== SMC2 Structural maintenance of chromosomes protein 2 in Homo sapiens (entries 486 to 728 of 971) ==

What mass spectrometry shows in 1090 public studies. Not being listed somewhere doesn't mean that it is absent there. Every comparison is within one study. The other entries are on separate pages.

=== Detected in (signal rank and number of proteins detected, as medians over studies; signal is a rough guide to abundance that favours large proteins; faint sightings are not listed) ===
  HGEK-16 gingival keratinocytes (Homo sapiens with Aggregatibacter actinomycetemcomitans) | no. 1500 of 3300 (1 study)
  medulloblastoma | no. 2300 of 7700 (2 studies, 1700 to 2900)
  umbilical vein endothelial cells | no. 2000 of 5600 (4 studies, 740 to 2600)
  SU-DIPGXIII cells | no. 1300 of 2600 (1 study)
  frontal lobe | no. 1400 of 3000 (1 study)
  HFF-1 cells | no. 1800 of 4700 (4 studies, 1200 to 2500)
  dermal lymphatic endothelial cells | no. 1800 of 4600 (1 study)
  IMR-32 cells | no. 1500 of 3200 (1 study)
  diffuse intrinsic pontine glioma cells | no. 1400 of 2600 (1 study)
  SK-N-SH cells (Homo sapiens with West Nile virus) | no. 1500 of 3200 (1 study)
  astrocytes | no. 1700 of 4000 (2 studies, 450 to 2900)
  AGS cells | no. 2000 of 5300 (3 studies, 1400 to 2100)
  skin fibroblasts | no. 1800 of 4300 (8 studies, middle half 1500 to 2900)
  MDA-MB-415 cells | no. 1700 of 4000 (1 study)
  leukemic stem/progenitor cells | no. 2400 of 7800 (1 study)
  endothelial cells | no. 1800 of 4300 (1 study)
  EBC-1 cells | no. 2300 of 7100 (1 study)
  aortic endothelial cells | no. 2200 of 6100 (2 studies, 1700 to 2600)
  meibomian gland carcinoma cells | no. 1700 of 3800 (1 study)
  AML blasts | no. 2100 of 5800 (2 studies, 1700 to 2500)
  SK-N-SH cells (Homo sapiens with Japanese encephalitis virus) | no. 1600 of 3200 (1 study)
  MRC-5 cells (Homo sapiens with Simian adenovirus Y25 with Severe acute respiratory syndrome coronavirus 2) | no. 2200 of 5900 (1 study)
  RMG-1 cells | no. 1400 of 2500 (1 study)
  SUIT-2.028 cells | no. 1200 of 1700 (1 study)
  RCC4 cells | no. 2300 of 6300 (1 study)
  2-cell embryo | no. 2300 of 6100 (1 study)
  cholangiocytes | no. 2500 of 7500 (1 study)
  BT12 cells | no. 1400 of 2400 (1 study)
  SK-N-SH cells | no. 1700 of 3300 (1 study)
  H1944 cells | no. 1500 of 2700 (1 study)
  monocytes | no. 1800 of 3900 (1 study)
  esophagus | no. 2300 of 5800 (3 studies, 2000 to 3000)
  myoblasts | no. 1300 of 2000 (1 study)
  pancreatic neuroendocrine neoplasm | no. 2500 of 7000 (1 study)
  thymus | no. 1600 of 3100 (1 study)
  dental pulp stem cells | no. 2000 of 4400 (1 study)
  cardiac organoids | no. 2400 of 6600 (1 study)
  trophectoderm stem cells | no. 1700 of 3000 (1 study)
  synovial membrane | no. 2500 of 7000 (1 study)
  H1975 cells | no. 1700 of 3000 (1 study)
  PANC-1 and stellate cell co-culture | no. 1400 of 2200 (1 study)
  iPSC-derived macrophages | no. 3000 of 9100 (1 study)
  MUTZ-3 cells | no. 2000 of 4200 (1 study)
  blastocyst | no. 2400 of 5800 (1 study)
  lung tumor | no. 2600 of 6800 (2 studies, 1900 to 3300)
  peripheral blood mononuclear cells | no. 2500 of 6300 (3 studies, 2100 to 4400)
  KGN cells | no. 2000 of 4100 (3 studies, 2000 to 3100)
  SCC13 cells | no. 2100 of 4400 (1 study)
  medulloblastoma tumor | no. 2900 of 8300 (1 study)
  kidney endothelial cells | no. 3000 of 8500 (1 study)
  retinal pigment epithelium | no. 2700 of 7100 (1 study)
  Huh-7 Lunet cells | no. 1700 of 2700 (1 study)
  imBMEP-A cells | no. 1900 of 3500 (1 study)
  SK-HEP-1 cells | no. 2000 of 3600 (1 study)
  CaOV3 cells | no. 2300 of 5000 (1 study)
  MEG-01 cells | no. 2800 of 7300 (2 studies, 1800 to 3800)
  cortical organoids | no. 2300 of 4900 (3 studies, 1700 to 2800)
  2102Ep cells | no. 1900 of 3200 (1 study)
  metastatic pancreatic ductal adenocarcinoma tumor | no. 2800 of 7000 (1 study)
  KM12C cells | no. 2800 of 6800 (1 study)
  urothelial tumor cells | no. 2100 of 3700 (1 study)
  adipose-derived stem cells | no. 1900 of 3100 (1 study)
  hepatic progenitor cells | no. 2000 of 3400 (1 study)
  neurons | no. 2600 of 5800 (1 study)
  skull bone marrow | no. 2300 of 4300 (1 study)
  LGG275 astrocytoma cells | no. 2500 of 5300 (1 study)
  patient-derived tumoroids | no. 2800 of 6600 (1 study)
  NCH82 cells | no. 1800 of 2600 (1 study)
  patient-derived glioblastoma cells | no. 2200 of 4100 (1 study)
  left atrium | no. 2600 of 5300 (1 study)
  astrocytes (Homo sapiens with Severe acute respiratory syndrome coronavirus 2) | no. 2700 of 5600 (1 study)
  iPSC-derived astrocytes | no. 3000 of 6900 (3 studies, 2800 to 4400)
  SCC-25 cells | no. 2100 of 3300 (1 study)
  astrocytes (Homo sapiens with Human immunodeficiency virus 1 with Severe acute respiratory syndrome coronavirus 2) | no. 2700 of 5600 (1 study)
  CD8+ T cells | no. 2000 of 2900 (1 study)
  colon cancer cells | no. 2900 of 6100 (1 study)
  HFF-1 cells (Homo sapiens with Monkeypox virus) | no. 2000 of 3000 (1 study)
  lung endothelial cells | no. 3400 of 8500 (1 study)
  CuFi-5 cells | no. 2300 of 3700 (1 study)
  myotubes | no. 2600 of 4800 (1 study)
  pluripotent stem cell-derived neurons | no. 2400 of 4100 (1 study)
  blood neutrophils | no. 2400 of 4000 (3 studies, 1800 to 3100)
  lung | no. 3700 of 8800 (3 studies, 1700 to 5600)
  exocrine pancreas parenchyma | no. 3100 of 5900 (1 study)
  transplanted colon organoids | no. 2800 of 4700 (1 study)
  head and neck squamous cell carcinoma tumor | no. 3900 of 9200 (1 study)
  right atrium | no. 3000 of 5300 (1 study)
  valve interstitial cells | no. 3500 of 7600 (1 study)
  stem cell-derived islets | no. 2800 of 4700 (1 study)
  breast tumor | no. 2500 of 3700 (4 studies, 330 to 3300)
  heart left ventricle | no. 3000 of 5300 (2 studies, 820 to 5200)
  tonsil | no. 2900 of 5000 (1 study)
  iPSC-derived retinal pigment epithelium | no. 3700 of 7600 (1 study)
  germinal vesicle oocytes | no. 3300 of 6000 (1 study)
  colorectal adenoma | no. 3100 of 5200 (2 studies, 2800 to 3400)
  coronary artery endothelial cells | no. 3000 of 4800 (2 studies, 3000 to 3100)
  iPSC-derived dopaminergic neurons | no. 4100 of 8800 (1 study)
  liver | no. 3600 of 6700 (2 studies, 2700 to 4600)
  liver endothelial cells | no. 4100 of 8400 (1 study)
  pleura | no. 3300 of 5500 (1 study)
  pancreas | no. 3600 of 6400 (1 study)
  left ventricle | no. 3300 of 5000 (1 study)
  organotypic epidermis | no. 3800 of 6700 (1 study)
  oral squamous cell carcinoma | no. 3200 of 4600 (1 study)
  jejunal enteroids | no. 3900 of 6700 (1 study)
  bronchial epithelial cells | no. 3500 of 5500 (1 study)
  ovarian tumor | no. 4100 of 7300 (3 studies, 2500 to 4300)
  colon goblet cells | no. 4000 of 6800 (1 study)
  iPSC-derived neurons | no. 4100 of 6900 (5 studies, 1300 to 5200)
  colon mucosa | no. 3400 of 4900 (1 study)
  hepatic stellate cells | no. 3900 of 6400 (1 study)
  microglia | no. 4200 of 7200 (1 study)
  liver metastasis | no. 4200 of 7000 (1 study)
  cardiac endothelial cells | no. 4700 of 8400 (1 study)
  prostate cancer organoids | no. 4500 of 7100 (1 study)
  midbrain organoids | no. 4400 of 6300 (1 study)
  blood outgrowth endothelial cells | no. 5200 of 8300 (1 study)
  endothelial colony forming cells | no. 5600 of 8300 (1 study)

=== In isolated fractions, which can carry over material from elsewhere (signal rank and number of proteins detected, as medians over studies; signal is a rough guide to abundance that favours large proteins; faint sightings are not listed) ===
  K562 cells, NP-40-soluble fraction | no. 85 of 5400 (1 study)
  Huh7 cells, cytoplasm | no. 140 of 5700 (1 study)
  fibroblasts, organelles (Homo sapiens with Murine respirovirus) | no. 320 of 6700 (1 study)
  KBM-7 cells, chromatin | no. 220 of 3200 (1 study)
  HEK293T cells, microsomes | no. 330 of 6400 (1 study)
  Huh7 cells, nucleus | no. 280 of 4200 (1 study)
  rhabdomyosarcoma cells, membranes | no. 300 of 4500 (1 study)
  fibroblasts, organelles | no. 380 of 6700 (1 study)
  fibroblasts, nucleus | no. 390 of 6600 (1 study)
  HEK293 cells, soluble fraction | no. 320 of 4300 (1 study)
  fibroblasts, nucleus (Homo sapiens with Murine respirovirus) | no. 400 of 6600 (1 study)
  KE-37 cells, centrosomes | no. 280 of 3000 (1 study)
  ARH-77 cells, cell surface | no. 260 of 2500 (1 study)
  fibroblasts, cytosol | no. 410 of 6100 (1 study)
  KOPN-8 cells, cell surface | no. 250 of 2100 (1 study)
  HEK293F cells, sucrose cushion pellet | no. 250 of 2000 (1 study)
  fibroblasts, cytosol (Homo sapiens with Murine respirovirus) | no. 440 of 5900 (1 study)
  HEK293T cells, FUS droplets | no. 290 of 2400 (1 study)
  BEL-1 cells, cell surface | no. 300 of 2300 (1 study)
  primary NK cells, extracellular vesicles | no. 270 of 1700 (1 study)
  HAP1 cells, nucleus | no. 310 of 2100 (1 study)
  HEK293 cells, polysome fractions 9-10 | no. 380 of 2900 (1 study)
  PC-3 cells, membranes | no. 480 of 4600 (1 study)
  PNT2 cells, membranes | no. 390 of 3000 (1 study)
  keratinocytes, integrin adhesion complexes | no. 280 of 1500 (1 study)
  HEK293T cells, extracellular vesicles | no. 340 of 2100 (3 studies, 280 to 360)
  HEK293T cells, lysosomes | no. 390 of 2700 (1 study)
  breast fibroblasts, extracellular vesicles | no. 320 of 1900 (1 study)
  SEM cells, cell surface | no. 360 of 2400 (1 study)
  MCF7 cells, membrane and organelle fraction | no. 320 of 1800 (1 study)
  HBEC34-KT cells, culture medium | no. 550 of 5000 (1 study)
  HEK293 cells, polysome fractions 11-20 | no. 370 of 2300 (1 study)
  K562 cells, lysosomal insoluble fraction | no. 470 of 3600 (1 study)
  colorectal cancer cell lines, culture medium | no. 500 of 4100 (1 study)
  DiFi cells, extracellular nanoparticles | no. 290 of 1300 (1 study)
  BEAS-2B cells, nucleus | no. 490 of 3600 (1 study)
  MDA-MB-231 cells, sheddome supernatant | no. 380 of 2100 (1 study)
  LNCaP cells, extracellular vesicles | no. 530 of 3800 (1 study)
  RPMI 8226 cells, cell surface | no. 460 of 2900 (2 studies, 360 to 560)
  MM.1S cells, cell surface | no. 460 of 2900 (1 study)
  Ewing sarcoma xenograft tumors, plasma membrane (Homo sapiens with Mus musculus) | no. 370 of 1800 (1 study)
  L363 cells, cell surface | no. 470 of 3000 (1 study)
  HEK293 cells, chromatin | no. 590 of 4500 (1 study)
  MDA-MB-231 cells, nucleus | no. 600 of 4600 (1 study)
  REH cells, cell surface | no. 430 of 2300 (1 study)
  PC-3 cells, extracellular vesicles | no. 550 of 3600 (1 study)
  iPSC-derived astrocytes, extracellular vesicles (Homo sapiens with JC polyomavirus) | no. 560 of 3600 (1 study)
  pancreatic cancer cell lines, culture medium | no. 610 of 4100 (1 study)
  BLaER1 cells, chromatin | no. 670 of 4800 (1 study)
  RS4;11 cells, cell surface | no. 500 of 2600 (1 study)
  MOLM-14 cells, extracellular vesicles | no. 530 of 2800 (1 study)
  MIA PaCa-2 cells, membranes | no. 470 of 2300 (1 study)
  EBV B lymphoblastoid cells, cell surface | no. 520 of 2700 (1 study)
  LAPC-4 cells, extracellular vesicles | no. 760 of 5600 (1 study)
  Expi293F cells, extracellular vesicles | no. 540 of 2900 (1 study)
  Jurkat cells, extracellular vesicles | no. 660 of 4100 (2 studies, 480 to 840)
  cancer-associated fibroblasts, culture medium | no. 660 of 4100 (1 study)
  lung cancer cell lines, culture medium | no. 670 of 4100 (1 study)
  SU-DHL-5 cells, chromatin | no. 610 of 3400 (1 study)
  HEK293F cells, nucleus | no. 800 of 5100 (1 study)
  HEK293F cells, cytosol | no. 600 of 2900 (1 study)
  MDA-MB-231 cells, mitochondria | no. 510 of 2100 (1 study)
  SW480 cells, extracellular vesicles | no. 510 of 2000 (1 study)
  NCI-H358 cells in decellularized lung scaffold, extracellular matrix extract (Homo sapiens with Rattus norvegicus) | no. 650 of 3000 (1 study)
  AMO-1 cells, cell surface | no. 640 of 2600 (3 studies, 390 to 830)
  C-33 A cells, cytoplasm | no. 600 of 2300 (1 study)
  U937 cells, culture medium | no. 570 of 2100 (1 study)
  virions (Zaire ebolavirus with Homo sapiens) | no. 750 of 3300 (1 study)
  glioblastoma cells, mitochondria-associated membranes | no. 1200 of 7500 (1 study)
  RPE1 cells, chromatin | no. 900 of 4600 (1 study)
  BV-173 cells, cell surface | no. 670 of 2500 (1 study)
  HEK293 cells, cytosol | no. 800 of 3500 (1 study)
  SUP-B15 cells, cell surface | no. 660 of 2300 (1 study)
  MDA-MB-468 cells, culture medium | no. 690 of 2400 (1 study)
  kidney organoids, cellular fraction | no. 900 of 4100 (1 study)
  naive pluripotent stem cells, chromatin | no. 1100 of 5600 (1 study)
  metastatic melanoma tissue, extracellular vesicles | no. 1100 of 6000 (1 study)
  HEK293F cells, cytoplasm | no. 1100 of 5700 (1 study)
  MDA-MB-231 cells, cytosol | no. 970 of 4200 (1 study)
  T128 cells, cell surface | no. 820 of 2800 (1 study)
  U2OS cells, nucleus | no. 870 of 3100 (1 study)
  HNSCC cell lines, culture medium | no. 890 of 3000 (1 study)
  HEK293 cells, nucleoplasm | no. 1000 of 3700 (2 studies, 820 to 1200)
  iPSC-derived cardiac fibroblast matrix, decellularized extracellular matrix | no. 1200 of 5700 (1 study)
  A549 cells, early endosomes (Homo sapiens with Influenza A virus) | no. 1600 of 7400 (1 study)
  IMR-90 cells, soluble fraction | no. 1500 of 7100 (1 study)
  HEK293 cells, mitochondria | no. 1300 of 5000 (2 studies, 850 to 1800)
  A549 cells, late endosomes (Homo sapiens with Influenza A virus) | no. 1700 of 7200 (1 study)
  IMR-90 cells, insoluble fraction | no. 2000 of 7300 (1 study)

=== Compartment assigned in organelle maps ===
  chromatin | U2OS cells, THP-1 cells
  cytosol, including cytoskeleton | HCC827 cells, NCI-H322 cells

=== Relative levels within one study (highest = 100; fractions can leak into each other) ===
  HCC1937 cells 100, HCC1599 cells 83, MDA-MB-231 cells 76, SUM185PE cells 64, down to HCC2157 cells 29
  liver sinusoidal endothelial cells 100, Kupffer cells 24, hepatic stellate cells 14
  KOPN-8 cells cell surface 100, BEL-1 cells cell surface 77, SEM cells cell surface 71, REH cells cell surface 57, down to BV-173 cells cell surface 22
  ML-2 cells 100, RS4;11 cells 92, OCI-AML2 cells 92, HEL92.1.7 cells 85, down to ME-1 cells 26
  RPMI-7951 cells 100, SH-4 cells 76, SK-MEL-1 cells 70, G-361 cells 70, down to SK-MEL-3 cells 35
  COR-L24 cells 100, KYSE-270 cells 82, SU.86.86 cells 70, TT cells 38
  embryonic stem cells 100, 2102Ep cells 27, foreskin fibroblasts 12
  induced pluripotent stem cells 100, HUVEC 10, iPSC-derived endothelial cells 7
  U2OS cells 100, HEK293T cells 97, RPE1 cells 85, HCT116 cells 49
  PH5CH hepatocytes 100, HLE cells 76, Hep3B cells 75, HuH-1 cells 71, down to HepG2 cells 37
  BLM cells 100, NCI-H1975 cells 80, Jurkat cells 79, LPS141 cells 64, down to MCF7 cells 34
  HPAC cells 100, Panc 10.05 cells 85, PANC-1 cells 70, AsPC-1 cells 66, down to MIA PaCa-2 cells 56
  U2OS cells 100, Jurkat cells 76, HEK293 cells 72, K562 cells 61, down to HepG2 cells 8
  PH5CM-LTb1 cells 100, PH5CH-LTm cells 94, PH5CH cells 91, HLE cells 70, down to HepG2 cells 34
  GIN8 cells 100, GIN31 cells 94, GIN28 cells 64, astrocytes 29
  GIN8 cells membranes 100, GIN28 cells membranes 64, GIN31 cells membranes 54, astrocytes membranes 32
  PANC-1 cells 100, PANC-1 and stellate cell co-culture 78
  SK-OV-3 cells 100, IGROV1 cells 95, ES-2 cells 94, A2780 cells 83, down to CaOV3 cells 39
  bone marrow reticulocytes 100, reticulocytes 25
  MDA-MB-231 cells 100, BT-549 cells 62, MCF10A cells 36
  fractions of HEK293T cells: whole 100, microsomes 69, REEP5-positive ER membrane vesicles 44
  fractions of HEK293T cells: whole 100, microsomes 73, SEC61b-positive ER membrane vesicles 56
  fractions of MDA-MB-231 cells: small extracellular vesicles 100, blebbisomes 69, motile vesicles 46, large extracellular vesicles 19

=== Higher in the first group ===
  22Rv1 prostate cancer cells vs benign RWPE-1 cells, both in MEM — human 22Rv1 prostate cancer cells vs human RWPE-1 benign prostate epithelial cells — 1.6-fold (n=3)
  EBV infection (2 days) vs uninfected — primary B cells isolated from human peripheral blood and cultured — 1.7-fold (n=3)
  EBV infection (4 days) vs uninfected — primary B cells isolated from human peripheral blood and cultured — 7.3-fold (n=3)
  EBV infection (7 days) vs uninfected — primary B cells isolated from human peripheral blood and cultured — 8.2-fold (n=3)
  EBV infection (14 days) vs uninfected — primary B cells isolated from human peripheral blood and cultured — 6.7-fold (n=3)
  EBV infection (28 days) vs uninfected — primary B cells isolated from human peripheral blood and cultured — 6.4-fold (n=3)
  ARDS vs healthy control — sorted CD14++CD16- classical blood monocytes of adults — 6.9-fold (n=4)
  bone marrow (immature) reticulocytes vs circulating reticulocytes — human bone marrow reticulocytes vs human circulating reticulocytes isolated from peripheral blood — 3.9-fold (n=4)
  BT-549 triple-negative breast cancer cells vs non-tumorigenic MCF-10A cells — human BT-549 breast cancer cells vs human MCF-10A breast epithelial cells — 1.7-fold (n=9)
  colon tumour vs non-tumour mucosa — extracellular vesicles isolated from the interstitium of human colon tissue — 3.4-fold (n=10)
  colorectal cancer tumor vs adjacent normal tissue — colon tissue from colorectal cancer patients — 3.1-fold (n=45)